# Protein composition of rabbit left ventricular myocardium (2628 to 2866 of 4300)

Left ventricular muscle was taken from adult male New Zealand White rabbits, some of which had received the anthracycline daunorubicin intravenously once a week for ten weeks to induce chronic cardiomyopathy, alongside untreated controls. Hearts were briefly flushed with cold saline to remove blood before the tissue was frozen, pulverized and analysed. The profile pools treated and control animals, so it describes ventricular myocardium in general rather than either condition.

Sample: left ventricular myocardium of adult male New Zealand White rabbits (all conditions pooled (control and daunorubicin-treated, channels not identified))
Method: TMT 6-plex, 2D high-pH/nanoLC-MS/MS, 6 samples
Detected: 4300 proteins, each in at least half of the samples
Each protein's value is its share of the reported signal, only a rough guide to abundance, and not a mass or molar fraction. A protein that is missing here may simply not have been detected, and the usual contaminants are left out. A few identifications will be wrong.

PDCD10 – Programmed cell death 10 — 42 ppm
THUMPD3 – THUMP domain containing 3 — 42 ppm
PPIP5K2 – Inositol hexakisphosphate and diphosphoinositol-pentakisphosphate kinase — 42 ppm
SERINC1 – Serine incorporator 1 — 42 ppm
MTRES1 – Mitochondrial transcription rescue factor 1 — 42 ppm
PEX19 – Peroxin-19 — 42 ppm
ABHD14B – Abhydrolase domain containing 14B — 42 ppm
APOD – Apolipoprotein D — 42 ppm
G1THG5 – Cx9C motif-containing protein 4 — 42 ppm
ABI1 – Abl interactor 1 — 42 ppm
PCM1 – Pericentriolar material 1 — 42 ppm
NEFL – Neurofilament light polypeptide — 41 ppm
A0A5F9DQJ0 – SEC24 homolog C, COPII coat complex component — 41 ppm
FAU – Ubiquitin-like FUBI-ribosomal protein eS30 fusion protein — 41 ppm
SAMD9L – Sterile alpha motif domain containing 9 like — 41 ppm
SORT1 – Sortilin 1 — 41 ppm
BOLA1 – BolA family member 1 — 41 ppm
PPP2R3A – Protein phosphatase 2 regulatory subunit Balpha — 41 ppm
LSM8 – U6 snRNA-associated Sm-like protein LSm8 — 41 ppm
RARS2 – Arginyl-tRNA synthetase — 41 ppm
TIMM23B – Mitochondrial import inner membrane translocase subunit TIM23 — 41 ppm
ARMH3 – Armadillo like helical domain containing 3 — 41 ppm
G1SHT4 – N-acetyltransferase domain-containing protein — 41 ppm
ARFGAP1 – ADP ribosylation factor GTPase activating protein 1 — 41 ppm
CYBA – Cytochrome b-245 light chain — 41 ppm
G1TTV5 – Tyrosine-protein phosphatase non-receptor type substrate 1 — 41 ppm
C8G – Complement component C8 gamma chain — 41 ppm
PIN4 – Peptidyl-prolyl cis-trans isomerase — 41 ppm
ALDH1L2 – 10-formyltetrahydrofolate dehydrogenase — 41 ppm
A0A5F9C2R6 – GB1/RHD3-type G domain-containing protein — 41 ppm
COA7 – Cytochrome c oxidase assembly factor 7 (putative) — 41 ppm
WIPI2 – WD repeat domain phosphoinositide-interacting protein 2 — 41 ppm
NPC1 – NPC intracellular cholesterol transporter 1 — 41 ppm
LANCL2 – LanC like 2 — 41 ppm
UCHL5 – Ubiquitin carboxyl-terminal hydrolase — 40 ppm
ESYT2 – Extended synaptotagmin 2 — 40 ppm
WASHC5 – WASH complex subunit 5 — 40 ppm
CACNB2 – Voltage-dependent L-type calcium channel subunit beta-2 — 40 ppm
DEPTOR – DEP domain containing MTOR interacting protein — 40 ppm
ABR – Active breakpoint cluster region-related protein — 40 ppm
A0A5F9DNW8 – Small nuclear ribonucleoprotein-associated protein — 40 ppm
ZNF207 – Zinc finger protein 207 — 40 ppm
ARHGEF12 – Rho guanine nucleotide exchange factor 12 — 40 ppm
EPN2 – Epsin 2 — 40 ppm
CYB5B – Cytochrome b5 type B — 40 ppm
A0A5F9DPR0 – Large ribosomal subunit protein uL14m — 40 ppm
SNRPB2 – Small nuclear ribonucleoprotein polypeptide B2 — 40 ppm
LZTFL1 – Leucine zipper transcription factor-like protein 1 — 40 ppm
NUDT4 – Nudix hydrolase domain-containing protein — 40 ppm
PRKRA – Protein activator of interferon induced protein kinase EIF2AK2 — 40 ppm
STRIP2 – Striatin interacting protein 2 — 40 ppm
C18orf25 – Chromosome 18 open reading frame 25 — 40 ppm
PHF5A – PHD finger protein 5A — 40 ppm
A0A5F9DRW3 – Non-histone chromosomal protein HMG-17 — 40 ppm
G1T942 – Succinate dehydrogenase assembly factor 3, mitochondrial — 40 ppm
TUBB3 – Tubulin beta chain — 40 ppm
CISD3 – CDGSH iron sulfur domain 3 — 40 ppm
TMEM177 – Transmembrane protein 177 — 40 ppm
A0A5F9DMH9 – Lymphocyte antigen 96 — 40 ppm
RNF103 – Ring finger protein 103 — 40 ppm
DTYMK – dTMP kinase — 40 ppm
SEH1L – SEH1 like nucleoporin — 40 ppm
PTRHD1 – Aminoacyl-tRNA hydrolase — 40 ppm
NUP62 – Nucleoporin 62 — 40 ppm
MRPL22 – 39S ribosomal protein L22, mitochondrial — 39 ppm
GSK3A – [Tau protein] kinase — 39 ppm
A0A5F9C707 – SUZ domain-containing protein 1 — 39 ppm
NPTN – Neuroplastin — 39 ppm
G1T7D9 – Protein farnesyltransferase subunit beta — 39 ppm
DCLK1 – Doublecortin like kinase 1 — 39 ppm
A0A5F9DV15 – Protein FAM136A — 39 ppm
ERMP1 – Endoplasmic reticulum metallopeptidase 1 — 39 ppm
SRP9 – Signal recognition particle 9 kDa protein — 39 ppm
MVK – Mevalonate kinase — 39 ppm
UBE2G1 – Ubiquitin conjugating enzyme E2 G1 — 39 ppm
CELF1 – CUGBP Elav-like family member 1 — 39 ppm
A0A5F9CKE1 – Uncharacterized protein — 39 ppm
A0A5F9D033 – ABC transporter domain-containing protein — 39 ppm
ZNF746 – N-acetylglucosaminyldiphosphodolichol N-acetylglucosaminyltransferase — 39 ppm
FBXO6 – F-box protein 6 — 39 ppm
ZBTB8OS – Protein archease — 39 ppm
MMS19 – MMS19 nucleotide excision repair protein — 39 ppm
CCDC127 – Coiled-coil domain containing 127 — 39 ppm
VPS37A – VPS37A subunit of ESCRT-I — 39 ppm
UBL4A – Ubiquitin-like protein 4A — 39 ppm
RGS6 – Regulator of G protein signaling 6 — 38 ppm
PI4KA – Phosphatidylinositol 4-kinase alpha — 38 ppm
DNAJC10 – DnaJ homolog subfamily C member 10 — 38 ppm
MEMO1 – Mediator of ErbB2-driven cell motility 1 — 38 ppm
HM13 – Histocompatibility minor 13 — 38 ppm
A0A5F9C2L6 – Ig-like domain-containing protein — 38 ppm
GLIPR2 – GLI pathogenesis related 2 — 38 ppm
H2BE1 – Histone H2B — 38 ppm
H3C13 – Histone H3 — 38 ppm
C19orf12 – Chromosome 19 open reading frame 12 — 38 ppm
RAVER2 – Ribonucleoprotein, PTB binding 2 — 38 ppm
LSS – Terpene cyclase/mutase family member — 38 ppm
G1SHC5 – Regulator of chromosome condensation — 38 ppm
FAM241A – Family with sequence similarity 241 member A — 38 ppm
STK24 – Serine/threonine kinase 24 — 38 ppm
YARS2 – Tyrosine--tRNA ligase — 38 ppm
G1SVE6 – AD domain-containing protein — 38 ppm
FAM3C – Family with sequence similarity 3 member C — 38 ppm
CELF2 – CUGBP Elav-like family member 2 — 38 ppm
SNX18 – Sorting nexin — 38 ppm
EEF2K – Eukaryotic elongation factor 2 kinase — 38 ppm
MTPAP – Mitochondrial poly(A) polymerase — 38 ppm
TSR2 – Pre-rRNA-processing protein TSR2 homolog — 38 ppm
TRMT1L – TRMT1-like protein — 38 ppm
A0A5F9DI97 – Alpha-2-macroglobulin — 38 ppm
FBXO40 – F-box protein 40 — 38 ppm
LAMTOR3 – Late endosomal/lysosomal adaptor and MAPK and MTOR activator 3 — 38 ppm
A0A5F9DGP8 – Peptidylprolyl isomerase — 38 ppm
GIGYF2 – GRB10 interacting GYF protein 2 — 37 ppm
GUSB – Beta-glucuronidase — 37 ppm
CUL4B – Cullin 4B — 37 ppm
TBC1D13 – TBC1 domain family member 13 — 37 ppm
PIWIL4 – Piwi like RNA-mediated gene silencing 4 — 37 ppm
GPX8 – Glutathione peroxidase — 37 ppm
GMDS – GDP-D-mannose dehydratase — 37 ppm
A0A5F9DID4 – MIF4G domain-containing protein — 37 ppm
LRRC20 – Leucine rich repeat containing 20 — 37 ppm
FDPS – Farnesyl diphosphate synthase — 37 ppm
ADI1 – 1,2-dihydroxy-3-keto-5-methylthiopentene dioxygenase — 37 ppm
G1T773 – COMM domain-containing protein — 37 ppm
OPTN – Optineurin — 37 ppm
PTGR1 – 15-oxoprostaglandin 13-reductase — 37 ppm
CHKB – Choline kinase beta — 37 ppm
PSME3IP1 – Proteasome activator subunit 3 interacting protein 1 — 37 ppm
PAM – Peptidylglycine alpha-amidating monooxygenase — 37 ppm
DKC1 – Dyskerin pseudouridine synthase 1 — 37 ppm
MDP1 – Magnesium dependent phosphatase 1 — 37 ppm
UFC1 – Ubiquitin-fold modifier-conjugating enzyme 1 — 37 ppm
G1TUA3 – Peptidase A1 domain-containing protein — 37 ppm
DHPS – Deoxyhypusine synthase — 37 ppm
IK – IK cytokine — 37 ppm
A0A5F9CKM3 – Small integral membrane protein 20 — 37 ppm
TRIR – Telomerase RNA component interacting RNase — 37 ppm
ABRAXAS2 – Abraxas 2, BRISC complex subunit — 37 ppm
UBQLN2 – Ubiquilin 2 — 37 ppm
GNG11 – Guanine nucleotide-binding protein subunit gamma — 37 ppm
G1T974 – Glyco_hydro_63N domain-containing protein — 37 ppm
ADAM10 – Disintegrin and metalloproteinase domain-containing protein 10 — 37 ppm
RNF123 – E3 ubiquitin-protein ligase RNF123 — 37 ppm
PRKCD – Protein kinase C delta type — 36 ppm
G1SX71 – Acyltransf_C domain-containing protein — 36 ppm
RER1 – Protein RER1 — 36 ppm
A0A5F9C2C6 – CSN8_PSD8_EIF3K domain-containing protein — 36 ppm
A0A5F9CAK9 – CCHC-type zinc finger nucleic acid binding protein — 36 ppm
A0A5F9DJ82 – HCLS1 associated protein X-1 — 36 ppm
HNMT – Histamine N-methyltransferase — 36 ppm
OSGEPL1 – Probable tRNA N6-adenosine threonylcarbamoyltransferase, mitochondrial — 36 ppm
WDR45B – WD repeat domain 45B — 36 ppm
LUC7L3 – LUC7 like 3 pre-mRNA splicing factor — 36 ppm
MARK2 – Microtubule affinity regulating kinase 2 — 36 ppm
G1U758 – IF rod domain-containing protein — 36 ppm
ITSN2 – Intersectin 2 — 36 ppm
MIB1 – RING-type E3 ubiquitin transferase — 36 ppm
WDR82 – WD repeat domain 82 — 36 ppm
SORD – Sorbitol dehydrogenase — 36 ppm
FCER1G – Fc receptor gamma-chain — 36 ppm
G1T4I8 – Bromodomain containing 4 — 36 ppm
NUDT2 – Bis(5-nucleosyl)-tetraphosphatase [asymmetrical] — 36 ppm
TRAPPC12 – Trafficking protein particle complex 12 — 36 ppm
GLB1 – Beta-galactosidase — 36 ppm
SEC63 – SEC63 homolog, protein translocation regulator — 36 ppm
APLP2 – Amyloid beta precursor like protein 2 — 36 ppm
G1SZE1 – Glyoxylate reductase 1 homolog — 36 ppm
LOC100353258 – C1q domain-containing protein — 36 ppm
SNRPG – Small nuclear ribonucleoprotein G — 36 ppm
CNPY4 – Canopy FGF signaling regulator 4 — 36 ppm
U3KPL2 – Large ribosomal subunit protein uL4m — 36 ppm
ABCC1 – ATP binding cassette subfamily C member 1 — 36 ppm
RPS26 – Small ribosomal subunit protein eS26 — 36 ppm
A0A5F9DED5 – GB1/RHD3-type G domain-containing protein — 36 ppm
A0A5F9DQY1 – Exocyst complex component 7 — 35 ppm
PAPSS1 – 3-phosphoadenosine-5-phosphosulfate synthase — 35 ppm
SYAP1 – Synapse associated protein 1 — 35 ppm
GNPDA1 – Glucosamine-6-phosphate isomerase — 35 ppm
PAFAH1B2 – Platelet activating factor acetylhydrolase 1b catalytic subunit 2 — 35 ppm
PSMB10 – Proteasome subunit beta — 35 ppm
GBA – Glucosylceramidase — 35 ppm
GDE1 – Glycerophosphodiester phosphodiesterase 1 — 35 ppm
AFAP1L1 – Actin filament-associated protein 1-like 1 — 35 ppm
G1TM33 – GON7 subunit of KEOPS complex — 35 ppm
OTUD7B – Ubiquitinyl hydrolase 1 — 35 ppm
PDE12 – Phosphodiesterase 12 — 35 ppm
ATE1 – Arginyl-tRNA--protein transferase 1 — 35 ppm
CEP152 – Centrosomal protein 152 — 35 ppm
FCHO2 – F-BAR domain only protein 2 — 35 ppm
PSTPIP2 – Proline-serine-threonine phosphatase interacting protein 2 — 35 ppm
ACE – Angiotensin-converting enzyme — 35 ppm
ACSS3 – Propionate--CoA ligase — 35 ppm
CSNK1A1 – Casein kinase I isoform alpha — 35 ppm
RNPEP – Arginyl aminopeptidase — 35 ppm
DARS2 – Aspartyl-tRNA synthetase 2, mitochondrial — 35 ppm
PLEK – Pleckstrin — 35 ppm
IPO9 – Importin 9 — 35 ppm
SH3GLB2 – SH3 domain containing GRB2 like, endophilin B2 — 35 ppm
A0A5F9DFK3 – DNA helicase — 35 ppm
LOC100352880 – Proline dehydrogenase — 35 ppm
PTK2 – Non-specific protein-tyrosine kinase — 35 ppm
DNAH8 – Dynein axonemal heavy chain 8 — 34 ppm
PLCB4 – 1-phosphatidylinositol 4,5-bisphosphate phosphodiesterase — 34 ppm
GNA14 – G protein subunit alpha 14 — 34 ppm
SELENOF – Sep15_SelM domain-containing protein — 34 ppm
LGALS3BP – Galectin-3-binding protein — 34 ppm
BRK1 – BRICK1 subunit of SCAR/WAVE actin nucleating complex — 34 ppm
TBC1D4 – TBC1 domain family member 4 — 34 ppm
A0A5F9DBV6 – Ig-like domain-containing protein — 34 ppm
CBR3 – Carbonyl reductase 3 — 34 ppm
MRPL42 – Mitochondrial ribosomal protein L42 — 34 ppm
TES – Testin — 34 ppm
A0A5F9C999 – Small integral membrane protein 8 — 34 ppm
EPB41L1 – Erythrocyte membrane protein band 4.1 like 1 — 34 ppm
G1SYE3 – acidPPc domain-containing protein — 34 ppm
CCDC22 – Coiled-coil domain-containing protein 22 — 34 ppm
A0A5F9D0F1 – Uncharacterized protein — 34 ppm
G1T804 – Ig-like domain-containing protein — 34 ppm
A0A5F9DK96 – Core-binding factor subunit beta — 34 ppm
CAPS – Calcyphosin — 34 ppm
HEBP2 – Heme binding protein 2 — 34 ppm
TOLLIP – Toll interacting protein — 34 ppm
HGD – Homogentisate 1,2-dioxygenase — 34 ppm
DPM1 – Dolichol-phosphate mannosyltransferase subunit 1 — 34 ppm
A0A5F9DH57 – MIA SH3 domain ER export factor 2 — 34 ppm
SNX3 – Sorting nexin 3 — 34 ppm
CYP20A1 – Cytochrome P450 family 20 subfamily A member 1 — 34 ppm
DNPH1 – 2-deoxynucleoside 5-phosphate N-hydrolase 1 — 34 ppm
RNMT – mRNA cap guanine-N7 methyltransferase — 33 ppm
CIAPIN1 – Anamorsin — 33 ppm
A0A5F9DGD0 – PBX homeobox interacting protein 1 — 33 ppm
MRPS11 – Mitochondrial ribosomal protein S11 — 33 ppm
HIPK1 – Homeodomain interacting protein kinase 1 — 33 ppm
CAVIN4 – Muscle-restricted coiled-coil protein — 33 ppm
CD300LG – CD300 molecule like family member g — 33 ppm
LYN – Tyrosine-protein kinase — 33 ppm
HSPB3 – Heat shock protein family B (small) member 3 — 33 ppm
HIF1AN – Hypoxia inducible factor 1 subunit alpha inhibitor — 33 ppm